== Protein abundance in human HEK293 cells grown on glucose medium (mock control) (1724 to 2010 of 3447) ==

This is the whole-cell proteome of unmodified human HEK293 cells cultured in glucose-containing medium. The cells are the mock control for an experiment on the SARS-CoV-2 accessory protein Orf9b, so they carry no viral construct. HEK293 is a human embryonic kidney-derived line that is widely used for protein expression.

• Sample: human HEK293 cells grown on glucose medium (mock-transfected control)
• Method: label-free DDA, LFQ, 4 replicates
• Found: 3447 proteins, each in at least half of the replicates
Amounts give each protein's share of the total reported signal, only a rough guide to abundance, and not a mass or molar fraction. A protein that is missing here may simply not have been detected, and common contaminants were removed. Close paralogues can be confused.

Chromatin assembly factor 1 subunit A (CHAF1A) [Q13111]: 59 ppm; Septin-8 (SEPTIN8) [Q92599]: 59 ppm; La-related protein 4 (LARP4) [Q71RC2]: 59 ppm; Catenin delta-1 (CTNND1) [O60716]: 59 ppm; Inorganic pyrophosphatase 2, mitochondrial (PPA2) [Q9H2U2]: 59 ppm; tRNA (guanine(26)-N(2))-dimethyltransferase (TRMT1) [Q9NXH9]: 59 ppm; NADH dehydrogenase [ubiquinone] iron-sulfur protein 6, mitochondrial (NDUFS6) [O75380]: 59 ppm, found in 3 of 4; Superkiller complex protein 2 (SKIC2) [Q15477]: 59 ppm; Nucleoporin Nup37 (NUP37) [Q8NFH4]: 58 ppm; ATP-binding cassette sub-family B member 10, mitochondrial (ABCB10) [Q9NRK6]: 58 ppm; Actin-related protein 2/3 complex subunit 5 (ARPC5) [O15511]: 58 ppm; Survival motor neuron protein (SMN1) [Q16637]: 58 ppm; Nuclear pore complex protein Nup85 (NUP85) [Q9BW27]: 58 ppm; Prolyl 3-hydroxylase 1 (P3H1) [Q32P28]: 58 ppm; Endoribonuclease LACTB2 (LACTB2) [Q53H82]: 58 ppm; UTP--glucose-1-phosphate uridylyltransferase (UGP2) [Q16851]: 58 ppm; Protein polybromo-1 (PBRM1) [Q86U86]: 58 ppm; Cleavage and polyadenylation specificity factor subunit 1 (CPSF1) [Q10570]: 57 ppm; E3 UFM1-protein ligase 1 (UFL1) [O94874]: 57 ppm; SAFB-like transcription modulator (SLTM) [Q9NWH9]: 57 ppm; Neudesin (NENF) [Q9UMX5]: 57 ppm; Paired amphipathic helix protein Sin3a (SIN3A) [Q96ST3]: 57 ppm; 14 kDa phosphohistidine phosphatase (PHPT1) [Q9NRX4]: 57 ppm.
Perilipin-3 (PLIN3) [O60664]: 57 ppm; Craniofacial development protein 1 (CFDP1) [Q9UEE9]: 57 ppm; THO complex subunit 6 (THOC6) [Q86W42]: 57 ppm; Syntaxin-12 (STX12) [Q86Y82]: 57 ppm, found in 3 of 4; Nucleolar protein 6 (NOL6) [Q9H6R4]: 57 ppm; Lys-63-specific deubiquitinase BRCC36 (BRCC3) [P46736]: 57 ppm; Small ribosomal subunit protein mS31 (MRPS31) [Q92665]: 57 ppm; WD repeat-containing protein 46 (WDR46) [O15213]: 57 ppm; Rab3 GTPase-activating protein catalytic subunit (RAB3GAP1) [Q15042]: 57 ppm; Shootin-1 (SHTN1) [A0MZ66]: 57 ppm; Aladin (AAAS) [Q9NRG9]: 57 ppm; E3 ubiquitin-protein ligase BRE1A (RNF20) [Q5VTR2]: 56 ppm; Sister chromatid cohesion protein PDS5 homolog B (PDS5B) [Q9NTI5]: 56 ppm; E3 ubiquitin-protein ligase RNF114 (RNF114) [Q9Y508]: 56 ppm; Symplekin (SYMPK) [Q92797]: 56 ppm; NADH dehydrogenase [ubiquinone] 1 alpha subcomplex subunit 5 (NDUFA5) [Q16718]: 56 ppm; Cilia- and flagella-associated protein 298 (CFAP298) [P57076]: 56 ppm; 5'-deoxynucleotidase HDDC2 (HDDC2) [Q7Z4H3]: 56 ppm; Catenin beta-1 (CTNNB1) [P35222]: 56 ppm; Protein NipSnap homolog 1 (NIPSNAP1) [Q9BPW8]: 56 ppm; Protein kinase C and casein kinase substrate in neurons protein 2 (PACSIN2) [Q9UNF0]: 56 ppm; 5'-3' exonuclease PLD3 (PLD3) [Q8IV08]: 56 ppm, found in 3 of 4; Isocitrate dehydrogenase [NADP], mitochondrial (IDH2) [P48735]: 56 ppm.
Small ribosomal subunit protein uS7m (MRPS7) [Q9Y2R9]: 56 ppm; Syntaxin-7 (STX7) [O15400]: 56 ppm; Very long-chain specific acyl-CoA dehydrogenase, mitochondrial (ACADVL) [P49748]: 55 ppm; Lysine-specific demethylase 3B (KDM3B) [Q7LBC6]: 55 ppm; Elongation factor G, mitochondrial (GFM1) [Q96RP9]: 55 ppm; RNA-binding protein Musashi homolog 2 (MSI2) [Q96DH6]: 55 ppm; Sec1 family domain-containing protein 1 (SCFD1) [Q8WVM8]: 55 ppm; Geranylgeranyl transferase type-2 subunit alpha (RABGGTA) [Q92696]: 55 ppm; Complex III assembly factor LYRM7 (LYRM7) [Q5U5X0]: 55 ppm; Pre-mRNA-splicing factor 38A (PRPF38A) [Q8NAV1]: 55 ppm; Ubiquitin carboxyl-terminal hydrolase 11 (USP11) [P51784]: 55 ppm; DNA-directed RNA polymerase I subunit RPA34 (POLR1G) [O15446]: 55 ppm; Glutathione S-transferase Mu 3 (GSTM3) [P21266]: 55 ppm; 60S ribosomal export protein NMD3 (NMD3) [Q96D46]: 55 ppm, found in 3 of 4; RNA demethylase ALKBH5 (ALKBH5) [Q6P6C2]: 55 ppm; DNA-directed RNA polymerase I subunit RPA1 (POLR1A) [O95602]: 55 ppm; NADH dehydrogenase [ubiquinone] 1 beta subcomplex subunit 11, mitochondrial (NDUFB11) [Q9NX14]: 55 ppm; PCI domain-containing protein 2 (PCID2) [Q5JVF3]: 55 ppm; Golgi membrane protein 1 (GOLM1) [Q8NBJ4]: 54 ppm; THO complex subunit 1 (THOC1) [Q96FV9]: 54 ppm; Mannosyl-oligosaccharide glucosidase (MOGS) [Q13724]: 54 ppm; Lipopolysaccharide-responsive and beige-like anchor protein (LRBA) [P50851]: 54 ppm; Peptidylprolyl isomerase domain and WD repeat-containing protein 1 (PPWD1) [Q96BP3]: 54 ppm.
Serine/threonine-protein kinase WNK1 (WNK1) [Q9H4A3]: 54 ppm; DNA polymerase delta subunit 2 (POLD2) [P49005]: 54 ppm; cAMP-dependent protein kinase type I-alpha regulatory subunit (PRKAR1A) [P10644]: 54 ppm; E3 ubiquitin-protein ligase listerin (LTN1) [O94822]: 54 ppm; Serine hydroxymethyltransferase, cytosolic (SHMT1) [P34896]: 54 ppm; Ubiquitin domain-containing protein UBFD1 (UBFD1) [O14562]: 54 ppm; Nucleoside diphosphate kinase 3 (NME3) [Q13232]: 54 ppm; Sorting nexin-12 (SNX12) [Q9UMY4]: 53 ppm; Rab-like protein 6 (RABL6) [Q3YEC7]: 53 ppm; Protein 4.1 (EPB41) [P11171]: 53 ppm; Transmembrane protein 33 (TMEM33) [P57088]: 53 ppm; Golgin subfamily B member 1 (GOLGB1) [Q14789]: 53 ppm; ATP synthase mitochondrial F1 complex assembly factor 1 (ATPAF1) [Q5TC12]: 53 ppm; Sex comb on midleg-like protein 2 (SCML2) [Q9UQR0]: 53 ppm; Casein kinase I isoform alpha (CSNK1A1) [P48729]: 53 ppm; ATP-dependent RNA helicase SUPV3L1, mitochondrial (SUPV3L1) [Q8IYB8]: 53 ppm; Neuroguidin (NGDN) [Q8NEJ9]: 53 ppm; Exosome complex component RRP40 (EXOSC3) [Q9NQT5]: 53 ppm; Pre-mRNA-splicing factor 38B (PRPF38B) [Q5VTL8]: 53 ppm; Nuclear pore complex protein Nup160 (NUP160) [Q12769]: 53 ppm; Splicing factor 3B subunit 4 (SF3B4) [Q15427]: 53 ppm, found in 3 of 4; Adenosine 5'-monophosphoramidase HINT2 (HINT2) [Q9BX68]: 53 ppm; Mitochondrial import receptor subunit TOM20 homolog (TOMM20) [Q15388]: 53 ppm.
Gephyrin (GPHN) [Q9NQX3]: 53 ppm; tRNA N6-adenosine threonylcarbamoyltransferase (OSGEP) [Q9NPF4]: 52 ppm; Torsin-1A-interacting protein 1 (TOR1AIP1) [Q5JTV8]: 52 ppm; Acyl-coenzyme A thioesterase 1 (ACOT1/ACOT2) [Q86TX2]: 52 ppm; Delta(24)-sterol reductase (DHCR24) [Q15392]: 52 ppm; RNA 3'-terminal phosphate cyclase-like protein (RCL1) [Q9Y2P8]: 52 ppm; NADH dehydrogenase [ubiquinone] 1 alpha subcomplex subunit 6 (NDUFA6) [P56556]: 52 ppm; ATP-dependent RNA helicase DHX29 (DHX29) [Q7Z478]: 52 ppm; DNA-directed RNA polymerases I, II, and III subunit RPABC3 (POLR2H) [P52434]: 52 ppm; THO complex subunit 5 (THOC5) [Q13769]: 52 ppm; Voltage-gated monoatomic cation channel TMEM109 (TMEM109) [Q9BVC6]: 52 ppm; Death-inducer obliterator 1 (DIDO1) [Q9BTC0]: 52 ppm; Elongation factor 1-alpha 2 (EEF1A2) [Q05639]: 52 ppm; Flotillin-2 (FLOT2) [Q14254]: 52 ppm; Threonine--tRNA ligase, mitochondrial (TARS2) [Q9BW92]: 52 ppm; Polynucleotide 5'-hydroxyl-kinase NOL9 (NOL9) [Q5SY16]: 52 ppm; Tyrosine-protein kinase Yes (YES1) [P07947]: 52 ppm; Coiled-coil domain-containing protein 6 (CCDC6) [Q16204]: 52 ppm; UBX domain-containing protein 1 (UBXN1) [Q04323]: 51 ppm; Sorting nexin-27 (SNX27) [Q96L92]: 51 ppm; Dedicator of cytokinesis protein 7 (DOCK7) [Q96N67]: 51 ppm, found in 3 of 4; Nuclear protein localization protein 4 homolog (NPLOC4) [Q8TAT6]: 51 ppm; NADH dehydrogenase [ubiquinone] 1 beta subcomplex subunit 10 (NDUFB10) [O96000]: 51 ppm.
Probable cytosolic iron-sulfur protein assembly protein CIAO1 (CIAO1) [O76071]: 51 ppm; Signal transducer and activator of transcription 3 (STAT3) [P40763]: 51 ppm; Cleavage and polyadenylation specificity factor subunit 3 (CPSF3) [Q9UKF6]: 51 ppm; E3 ubiquitin-protein ligase UBR5 (UBR5) [O95071]: 51 ppm; Zinc finger CCCH domain-containing protein 4 (ZC3H4) [Q9UPT8]: 51 ppm; ADP-ribosylation factor GTPase-activating protein 1 (ARFGAP1) [Q8N6T3]: 51 ppm; Mitochondrial inner membrane protein OXA1L (OXA1L) [Q15070]: 51 ppm; Calpain-1 catalytic subunit (CAPN1) [P07384]: 51 ppm; U6 snRNA-associated Sm-like protein LSm6 (LSM6) [P62312]: 51 ppm; 5-hydroxymethyl-dUMP N-hydrolase (DNPH1) [O43598]: 51 ppm, found in 3 of 4; GTP-binding protein Rheb (RHEB) [Q15382]: 51 ppm; Profilin-2 (PFN2) [P35080]: 51 ppm; Protein PBDC1 (PBDC1) [Q9BVG4]: 51 ppm; Protein NDRG3 (NDRG3) [Q9UGV2]: 51 ppm; Inhibitor of nuclear factor kappa-B kinase-interacting protein (IKBIP) [Q70UQ0]: 51 ppm; Transcriptional repressor p66-alpha (GATAD2A) [Q86YP4]: 51 ppm; Glycogenin-1 (GYG1) [P46976]: 51 ppm; Solute carrier family 2, facilitated glucose transporter member 1 (SLC2A1) [P11166]: 51 ppm; Small ribosomal subunit protein mS34 (MRPS34) [P82930]: 51 ppm; Prolyl 3-hydroxylase OGFOD1 (OGFOD1) [Q8N543]: 51 ppm; Translation machinery-associated protein 16 (TMA16) [Q96EY4]: 51 ppm; Phosphorylated adapter RNA export protein (PHAX) [Q9H814]: 51 ppm; SURP and G-patch domain-containing protein 2 (SUGP2) [Q8IX01]: 50 ppm.
Kinesin-like protein KIF23 (KIF23) [Q02241]: 50 ppm; EF-hand domain-containing protein D2 (EFHD2) [Q96C19]: 50 ppm; U3 small nucleolar RNA-associated protein NOL7 (NOL7) [Q9UMY1]: 50 ppm; Programmed cell death protein 2-like (PDCD2L) [Q9BRP1]: 50 ppm; Large ribosomal subunit protein uL13m (MRPL13) [Q9BYD1]: 50 ppm; cAMP-dependent protein kinase catalytic subunit alpha (PRKACA) [P17612]: 50 ppm; Small ribosomal subunit protein mS26 (MRPS26) [Q9BYN8]: 50 ppm; Large ribosomal subunit protein mL65 (MRPS30) [Q9NP92]: 50 ppm; Retinol dehydrogenase 11 (RDH11) [Q8TC12]: 50 ppm; Serine/threonine-protein phosphatase 2A activator (PTPA) [Q15257]: 50 ppm; Clathrin light chain B (CLTB) [P09497]: 50 ppm; Protein pelota homolog (PELO) [Q9BRX2]: 50 ppm; Exosome complex component RRP4 (EXOSC2) [Q13868]: 50 ppm; Neurolysin, mitochondrial (NLN) [Q9BYT8]: 50 ppm; Proteasome assembly chaperone 1 (PSMG1) [O95456]: 50 ppm; Lethal(2) giant larvae protein homolog 1 (LLGL1) [Q15334]: 49 ppm; Porphobilinogen deaminase (HMBS) [P08397]: 49 ppm; E3 ubiquitin-protein ligase HERC2 (HERC2) [O95714]: 49 ppm, found in 3 of 4; Zinc finger CCCH domain-containing protein 18 (ZC3H18) [Q86VM9]: 49 ppm; Proteolipid protein 2 (PLP2) [Q04941]: 49 ppm, found in 3 of 4; Large ribosomal subunit protein uL3m (MRPL3) [P09001]: 49 ppm; NADPH--cytochrome P450 reductase (POR) [P16435]: 49 ppm; CWF19-like protein 1 (CWF19L1) [Q69YN2]: 49 ppm.
Guanine nucleotide-binding protein subunit alpha-11 (GNA11) [P29992]: 49 ppm; Glutamine synthetase (GLUL) [P15104]: 49 ppm; ATPase GET3 (GET3) [O43681]: 49 ppm; Dual specificity mitogen-activated protein kinase kinase 2 (MAP2K2) [P36507]: 49 ppm; Synaptosomal-associated protein 23 (SNAP23) [O00161]: 49 ppm; NADH dehydrogenase [ubiquinone] 1 alpha subcomplex assembly factor 4 (NDUFAF4) [Q9P032]: 49 ppm; Adenylate kinase isoenzyme 6 (AK6) [Q9Y3D8]: 48 ppm; Angio-associated migratory cell protein (AAMP) [Q13685]: 48 ppm, found in 3 of 4; Chromosome alignment-maintaining phosphoprotein 1 (CHAMP1) [Q96JM3]: 48 ppm; Cytochrome c oxidase subunit 7A2, mitochondrial (COX7A2) [P14406]: 48 ppm, found in 3 of 4; Deoxyhypusine synthase (DHPS) [P49366]: 48 ppm; Branched-chain-amino-acid aminotransferase, mitochondrial (BCAT2) [O15382]: 48 ppm; Zinc finger CCCH domain-containing protein 11A (ZC3H11A) [O75152]: 48 ppm; THO complex subunit 7 (THOC7) [Q6I9Y2]: 48 ppm; Ankyrin repeat and KH domain-containing protein 1 (ANKHD1) [Q8IWZ3]: 48 ppm; Glutathione S-transferase LANCL1 (LANCL1) [O43813]: 48 ppm; Small ribosomal subunit protein uS9m (MRPS9) [P82933]: 48 ppm; E3 ubiquitin-protein ligase ARIH1 (ARIH1) [Q9Y4X5]: 48 ppm; Protein transport protein Sec61 subunit beta (SEC61B) [P60468]: 48 ppm, found in 3 of 4; Sentrin-specific protease 3 (SENP3) [Q9H4L4]: 48 ppm; Oxysterol-binding protein 1 (OSBP) [P22059]: 48 ppm; Cation-independent mannose-6-phosphate receptor (IGF2R) [P11717]: 48 ppm; Importin subunit alpha-3 (KPNA4) [O00629]: 48 ppm.
Splicing factor C9orf78 (C9orf78) [Q9NZ63]: 48 ppm; Cysteine desulfurase (NFS1) [Q9Y697]: 48 ppm; Glutaredoxin-related protein 5, mitochondrial (GLRX5) [Q86SX6]: 48 ppm; Protein scribble homolog (SCRIB) [Q14160]: 48 ppm; CYFIP-related Rac1 interactor B (CYRIB) [Q9NUQ9]: 47 ppm; RNA helicase aquarius (AQR) [O60306]: 47 ppm; ATPase WRNIP1 (WRNIP1) [Q96S55]: 47 ppm; Lysine-rich nucleolar protein 1 (KNOP1) [Q1ED39]: 47 ppm; Large ribosomal subunit protein bL20m (MRPL20) [Q9BYC9]: 47 ppm; Myelin expression factor 2 (MYEF2) [Q9P2K5]: 47 ppm; Queuine tRNA-ribosyltransferase catalytic subunit 1 (QTRT1) [Q9BXR0]: 47 ppm; Coronin-7 (CORO7) [P57737]: 47 ppm; Rac GTPase-activating protein 1 (RACGAP1) [Q9H0H5]: 47 ppm; Nucleolar protein 10 (NOL10) [Q9BSC4]: 47 ppm; Chromobox protein homolog 1 (CBX1) [P83916]: 47 ppm, found in 3 of 4; Desmoglein-2 (DSG2) [Q14126]: 47 ppm; EH domain-containing protein 4 (EHD4) [Q9H223]: 47 ppm; Proteasomal ubiquitin receptor ADRM1 (ADRM1) [Q16186]: 47 ppm, found in 3 of 4; YTH domain-containing family protein 3 (YTHDF3) [Q7Z739]: 47 ppm; Probable ATP-dependent RNA helicase DDX41 (DDX41) [Q9UJV9]: 47 ppm; Probable ATP-dependent RNA helicase DHX37 (DHX37) [Q8IY37]: 47 ppm; Proteasome assembly chaperone 2 (PSMG2) [Q969U7]: 47 ppm; Cysteine and glycine-rich protein 2 (CSRP2) [Q16527]: 47 ppm.
Cytochrome c oxidase assembly factor 7 (COA7) [Q96BR5]: 47 ppm; Pyrroline-5-carboxylate reductase 3 (PYCR3) [Q53H96]: 46 ppm; CD59 glycoprotein (CD59) [P13987]: 46 ppm; RNA polymerase-associated protein CTR9 homolog (CTR9) [Q6PD62]: 46 ppm; Cytochrome c oxidase subunit 6A1, mitochondrial (COX6A1) [P12074]: 46 ppm; Protein cholesin (CHLSN) [Q9BRJ6]: 46 ppm; Surfeit locus protein 2 (SURF2) [Q15527]: 46 ppm, found in 3 of 4; Metaxin-1 (MTX1) [Q13505]: 46 ppm; Adapter molecule crk (CRK) [P46108]: 46 ppm; RNA-binding protein 26 (RBM26) [Q5T8P6]: 46 ppm; Sequestosome-1 (SQSTM1) [Q13501]: 46 ppm; Unconventional myosin-Ic (MYO1C) [O00159]: 46 ppm; Alpha-aminoadipic semialdehyde synthase, mitochondrial (AASS) [Q9UDR5]: 46 ppm; Large ribosomal subunit protein uL29m (MRPL47) [Q9HD33]: 46 ppm; Polypyrimidine tract-binding protein 2 (PTBP2) [Q9UKA9]: 46 ppm; General transcription factor 3C polypeptide 5 (GTF3C5) [Q9Y5Q8]: 46 ppm; Developmentally-regulated GTP-binding protein 2 (DRG2) [P55039]: 46 ppm, found in 3 of 4; NADH dehydrogenase [ubiquinone] 1 alpha subcomplex subunit 13 (NDUFA13) [Q9P0J0]: 46 ppm, found in 3 of 4; Cysteine--tRNA ligase, cytoplasmic (CARS1) [P49589]: 46 ppm; Interferon regulatory factor 2-binding protein 1 (IRF2BP1) [Q8IU81]: 46 ppm; Dual specificity protein phosphatase 3 (DUSP3) [P51452]: 45 ppm; Dynactin subunit 3 (DCTN3) [O75935]: 45 ppm; Gamma-tubulin complex component 2 (TUBGCP2) [Q9BSJ2]: 45 ppm.
Cytoplasmic dynein 1 light intermediate chain 2 (DYNC1LI2) [O43237]: 45 ppm; Microtubule-associated protein 1 light chain 3 beta (MAP1LC3B/MAP1LC3B2/MAP1LC3A) [Q9GZQ8]: 45 ppm, found in 3 of 4; Ubiquilin-1 (UBQLN1) [Q9UMX0]: 45 ppm, found in 3 of 4; Caspase-3 (CASP3) [P42574]: 45 ppm; Exosome complex component RRP46 (EXOSC5) [Q9NQT4]: 45 ppm; Splicing regulatory glutamine/lysine-rich protein 1 (SREK1) [Q8WXA9]: 45 ppm; Nucleoporin NUP35 (NUP35) [Q8NFH5]: 45 ppm; Tumor protein D52 (TPD52) [P55327]: 45 ppm; Carnitine O-palmitoyltransferase 2, mitochondrial (CPT2) [P23786]: 45 ppm; NudC domain-containing protein 2 (NUDCD2) [Q8WVJ2]: 45 ppm; Small ribosomal subunit protein bS1m (MRPS28) [Q9Y2Q9]: 45 ppm; Ferrochelatase, mitochondrial (FECH) [P22830]: 45 ppm; ADP-ribosylation factor-like protein 1 (ARL1) [P40616]: 45 ppm; Protein O-GlcNAcase (OGA) [O60502]: 45 ppm; Protein dpy-30 homolog (DPY30) [Q9C005]: 45 ppm; 7SK snRNA methylphosphate capping enzyme (MEPCE) [Q7L2J0]: 45 ppm; Protein NipSnap homolog 2 (NIPSNAP2) [O75323]: 44 ppm; Poly(A)-specific ribonuclease PARN (PARN) [O95453]: 44 ppm; Ras-related protein Rab-1B (RAB1B) [Q9H0U4]: 44 ppm; DNA replication complex GINS protein SLD5 (GINS4) [Q9BRT9]: 44 ppm; E3 ubiquitin-protein ligase RBX1 (RBX1) [P62877]: 44 ppm; Complex I assembly factor ACAD9, mitochondrial (ACAD9) [Q9H845]: 44 ppm; Protein S100-A13 (S100A13) [Q99584]: 44 ppm.
Protein LLP homolog (LLPH) [Q9BRT6]: 44 ppm; Exosome complex component RRP41 (EXOSC4) [Q9NPD3]: 44 ppm; Golgi-specific brefeldin A-resistance guanine nucleotide exchange factor 1 (GBF1) [Q92538]: 44 ppm; Methylmalonyl-CoA mutase, mitochondrial (MMUT) [P22033]: 44 ppm; Trafficking protein particle complex subunit 3 (TRAPPC3) [O43617]: 44 ppm, found in 3 of 4; Regulation of nuclear pre-mRNA domain-containing protein 1A (RPRD1A) [Q96P16]: 44 ppm; BAG family molecular chaperone regulator 3 (BAG3) [O95817]: 44 ppm; Large ribosomal subunit protein mL38 (MRPL38) [Q96DV4]: 44 ppm; C-terminal-binding protein 1 (CTBP1) [Q13363]: 44 ppm; Dolichyl-diphosphooligosaccharide--protein glycosyltransferase subunit DAD1 (DAD1) [P61803]: 44 ppm, found in 3 of 4; Guanine nucleotide-binding protein G(i) subunit alpha-3 (GNAI3) [P08754]: 44 ppm, found in 3 of 4; THUMP domain-containing protein 1 (THUMPD1) [Q9NXG2]: 44 ppm; Constitutive coactivator of PPAR-gamma-like protein 1 (FAM120A) [Q9NZB2]: 43 ppm; Plastin-1 (PLS1) [Q14651]: 43 ppm; Adenylate kinase isoenzyme 1 (AK1) [P00568]: 43 ppm; Dolichyl-diphosphooligosaccharide--protein glycosyltransferase subunit STT3B (STT3B) [Q8TCJ2]: 43 ppm; Retrotransposon-derived protein PEG10 (PEG10) [Q86TG7]: 43 ppm; Neurofibromin (NF1) [P21359]: 43 ppm, found in 3 of 4; General transcription factor 3C polypeptide 4 (GTF3C4) [Q9UKN8]: 43 ppm; V-type proton ATPase subunit E 1 (ATP6V1E1) [P36543]: 43 ppm, found in 3 of 4; DNA primase large subunit (PRIM2) [P49643]: 43 ppm; Alanine--tRNA ligase, mitochondrial (AARS2) [Q5JTZ9]: 43 ppm; Protein ZNRD2 (ZNRD2) [O60232]: 43 ppm.
DNA-directed RNA polymerase II subunit RPB3 (POLR2C) [P19387]: 43 ppm; AP-2 complex subunit alpha-2 (AP2A2) [O94973]: 43 ppm; Importin-8 (IPO8) [O15397]: 43 ppm; Damage-control phosphatase ARMT1 (ARMT1) [Q9H993]: 43 ppm, found in 3 of 4; Histone deacetylase 1 (HDAC1) [Q13547]: 43 ppm; Arfaptin-1 (ARFIP1) [P53367]: 43 ppm; Ubiquitin-like domain-containing CTD phosphatase 1 (UBLCP1) [Q8WVY7]: 43 ppm; Plexin-A1 (PLXNA1) [Q9UIW2]: 43 ppm, found in 2 of 4; Polycomb protein SUZ12 (SUZ12) [Q15022]: 43 ppm; Crooked neck-like protein 1 (CRNKL1) [Q9BZJ0]: 43 ppm; Utrophin (UTRN) [P46939]: 43 ppm.